# SM 18:2;O2/24:1

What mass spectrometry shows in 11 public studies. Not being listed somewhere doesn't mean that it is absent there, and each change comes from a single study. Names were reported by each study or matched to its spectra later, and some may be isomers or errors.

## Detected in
- blood serum (Homo sapiens) | 2 studies
- subcutaneous adipose tissue (Homo sapiens) | 1 study
- visceral adipose tissue (Homo sapiens) | 1 study
- SKOV3IP1 cells (Homo sapiens) | 1 study
- dried blood spots (Homo sapiens) | 1 study
- dedifferentiated liposarcoma cells (Homo sapiens) | 1 study
- Th17 cells (Homo sapiens) | 1 study
- Jurkat cells (Homo sapiens) | 1 study
- activated T cell blasts (Homo sapiens) | 1 study
- blood plasma (Homo sapiens) | 1 study
- adrenal gland (Mus musculus) | 1 study
- kidney (Mus musculus) | 1 study
- blood plasma (Mus musculus) | 1 study
- mPDAC1 cells (Mus musculus) | 1 study
- pancreatic cancer cells (Mus musculus) | 1 study

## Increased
- colorectal cancer vs healthy controls — human feces — 9.3-fold (n=30)

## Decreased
- diabetic (type 1 diabetes) vs non-diabetic — plasma of 36-week-old non-obese diabetic (NOD) mice — 1.5-fold (n=30)
- diabetes vs non-diabetic controls — serum from older men — 1.9-fold (n=5)